# Periplakin (PPL), Equus caballus

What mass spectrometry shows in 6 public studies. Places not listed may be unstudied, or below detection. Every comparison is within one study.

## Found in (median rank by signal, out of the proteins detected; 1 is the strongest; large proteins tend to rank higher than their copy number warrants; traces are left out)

• superficial digital flexor tendon: no. 310 of 4600 (1 study)
• common digital extensor tendon: no. 300 of 3800 (1 study)
• deep digital flexor tendon: no. 420 of 3900 (1 study)
• myofibroblasts: no. 670 of 3200 (1 study)
• right ventricle: no. 1100 of 4600 (1 study)
• right atrium: no. 1100 of 3900 (2 studies, 910 to 1300)
• endometrium: no. 870 of 2000 (1 study)
• left atrium: no. 1200 of 3100 (3 studies, 1000 to 1400)
• left ventricle: no. 1700 of 3600 (2 studies, 1600 to 1700)